## SGR2 (Phospholipase SGR2) in Arabidopsis thaliana

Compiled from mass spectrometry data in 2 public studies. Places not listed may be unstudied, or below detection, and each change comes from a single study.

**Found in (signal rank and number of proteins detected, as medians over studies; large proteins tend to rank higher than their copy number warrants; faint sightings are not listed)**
seed	#3100 of 7800 (1 study)

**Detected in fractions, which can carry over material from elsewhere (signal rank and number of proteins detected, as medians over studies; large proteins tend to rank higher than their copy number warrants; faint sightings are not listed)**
seed, polysomes	#1400 of 5300 (1 study)
seed, monosomes	#1800 of 6300 (1 study)

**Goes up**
Cvi-0 vs Col-0, imbibed seeds, polysomal fraction, in seeds of Arabidopsis thaliana accession Cvi-0 vs seeds of Arabidopsis thaliana accession Col-0: 4.8× (n=3)

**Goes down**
imbibed (48 h) vs freshly harvested seeds, polysomal fraction, in seeds of Arabidopsis thaliana accession Col-0: 4.9× (n=3)